# Carbonyl reductase (NADPH) (LOC100061787) in Equus caballus

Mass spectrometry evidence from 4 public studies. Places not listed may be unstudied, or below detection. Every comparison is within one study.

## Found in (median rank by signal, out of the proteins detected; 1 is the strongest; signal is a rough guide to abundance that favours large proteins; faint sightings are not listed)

  left atrium	#330 of 2800 (2 studies, 290 to 370)
  right atrium	#420 of 3000 (1 study)
  left ventricle	#480 of 2700 (1 study)
  superficial digital flexor tendon	#2200 of 4600 (1 study)
  common digital extensor tendon	#2000 of 3800 (1 study)
  articular cartilage	#1900 of 3000 (1 study)
  deep digital flexor tendon	#2200 of 3900 (1 study)